**Rattus norvegicus Cds1 – Phosphatidate cytidylyltransferase 1**

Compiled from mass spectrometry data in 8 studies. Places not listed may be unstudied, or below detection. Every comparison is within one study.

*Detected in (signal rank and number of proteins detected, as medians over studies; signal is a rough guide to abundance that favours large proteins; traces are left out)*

spinal cord — no. 2500 of 4900 (3 studies, 1900 to 4000)
cerebellar white matter — no. 2500 of 4900 (1 study)
INS-1E cells — no. 4000 of 10000 (1 study)
hippocampus — no. 4100 of 8500 (2 studies, 3700 to 4600)
cerebellum molecular layer — no. 3500 of 5100 (1 study)
testis — no. 3900 of 5600 (1 study)

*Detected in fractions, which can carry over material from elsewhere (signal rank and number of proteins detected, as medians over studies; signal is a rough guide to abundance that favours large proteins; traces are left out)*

INS-1E cells, membranes — no. 1800 of 9300 (1 study)

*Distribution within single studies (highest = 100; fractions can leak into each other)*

fractions of INS-1E cells: membranes 100, whole 31, nucleus 13

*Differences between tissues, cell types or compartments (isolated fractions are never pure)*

membrane fraction vs total lysate — Rattus norvegicus INS-1E cells — 2.7x higher (n=3)
nucleus vs total lysate — Rattus norvegicus INS-1E cells — 2.2x lower (n=3)